# UHRF1BP1L, UHRF1-binding protein 1-like in Homo sapiens

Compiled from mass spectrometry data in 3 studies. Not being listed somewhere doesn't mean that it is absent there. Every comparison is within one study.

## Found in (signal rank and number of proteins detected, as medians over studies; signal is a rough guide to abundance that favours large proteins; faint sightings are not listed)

  NALM-6 cells: no. 3400 of 8100 (1 study)

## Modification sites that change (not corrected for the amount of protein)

  S585 phosphorylation (A0A0C4DGH6): Salmonella infection (30 min) vs uninfected — human HCT116 cells — 2.2x higher (n=3)
  S639 phosphorylation (A0A0C4DGH6): Salmonella infection (30 min) vs uninfected — human HCT116 cells — 1.6x higher (n=3)
  S68 phosphorylation (F8W665): pancreatic tumor vs non-tumor tissue — human pancreatic tissue — 3.2x higher (n=15)